## Translation initiation factor IF-2, chloroplastic (At1g17220), Arabidopsis thaliana [Q9SHI1]

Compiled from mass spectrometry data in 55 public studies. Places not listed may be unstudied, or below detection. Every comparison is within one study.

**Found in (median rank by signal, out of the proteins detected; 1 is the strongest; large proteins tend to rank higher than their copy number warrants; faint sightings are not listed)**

• seedling (Arabidopsis thaliana with Actinacidiphila bryophytorum)  rank 650 of 2400 (1 study)
• seedling (Arabidopsis thaliana with Actinacidiphila cocklensis)  rank 710 of 2400 (1 study)
• rosette  rank 730 of 2500 (5 studies, 400 to 1700)
• leaf  rank 800 of 2700 (12 studies, middle half 680 to 1000)
• seedling  rank 1000 of 3900 (20 studies, middle half 610 to 1400)
• shoot  rank 1100 of 4100 (4 studies, 790 to 1900)
• whole plant  rank 1200 of 4600 (5 studies, 600 to 1700)
• embryo  rank 1100 of 1900 (1 study)
• leaf epidermis  rank 1600 of 3700 (1 study)
• leaf epidermis (Arabidopsis thaliana with Fusarium graminearum)  rank 1700 of 3600 (1 study)

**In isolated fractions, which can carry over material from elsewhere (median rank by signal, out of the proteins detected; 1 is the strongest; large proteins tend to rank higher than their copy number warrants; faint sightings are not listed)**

• leaf, thylakoid BN-PAGE band 2  rank 110 of 440 (1 study)
• leaf, thylakoid BN-PAGE band 1  rank 140 of 460 (1 study)
• leaf, cell wall  rank 320 of 2300 (1 study)
• leaf, chloroplasts  rank 340 of 1400 (1 study)
• chloroplasts  rank 760 of 3700 (1 study)

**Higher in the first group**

• seeds of Arabidopsis thaliana Col-0 | 72 h vs 48 h after imbibition | 3.7× (n=3)

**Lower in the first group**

• leaves of Arabidopsis thaliana | amiNAA10 knockdown vs wild type | 1.5× (n=3)
• 3-day-old Arabidopsis thaliana seedlings | bpg2 mutant with heterozygous uS10c deletion vs wild type | 2.1× (n=3)
• seedlings of Arabidopsis thaliana Col-0 | 150 mM NaCl for 2 days vs untreated, in Col-0 | 2.2× (n=3)
• 6-day-old Arabidopsis thaliana Col-0 seedlings | lincomycin vs untreated, in Col-0 | 22× (n=3)
• 6-day-old Arabidopsis thaliana gun1-102 mutant seedlings | lincomycin vs untreated, in gun1-102 mutant | 15× (n=3)
• whole Arabidopsis thaliana plants | var1-1 mutant vs wild type, under cold stress at 12 °C | 2.1× (n=3)
• Arabidopsis thaliana Col-0 plants | carbon starvation vs control with carbon | 2.5× (n=4)
• Arabidopsis thaliana Col-0 plants | nitrogen starvation vs control with nitrogen | 5.4× (n=4)
• Arabidopsis thaliana plants | carbon starvation vs control with carbon, in atg5 knockout | 2.6× (n=4)
• Arabidopsis thaliana plants | nitrogen starvation vs control with nitrogen, in atg5 knockout | 2.3× (n=4); this study has 4 more such comparisons

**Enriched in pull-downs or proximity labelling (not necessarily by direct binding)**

• oligo(dT) RNA interactome capture pull-downs from leaves of mature Arabidopsis thaliana Col-0 plants | UV crosslinked vs non-crosslinked oligo(dT) capture | 4× (n=4)
• click-enriched newly synthesized proteins from Arabidopsis thaliana seedlings | AHA-labelled click enrichment vs no-AHA control | 2.6× (n=4)
• streptavidin pull-downs of biotinylated proteins from Arabidopsis thaliana seedlings expressing TurboID | ERC1-TurboID pull-down vs TurboID alone | 2.5× (n=3)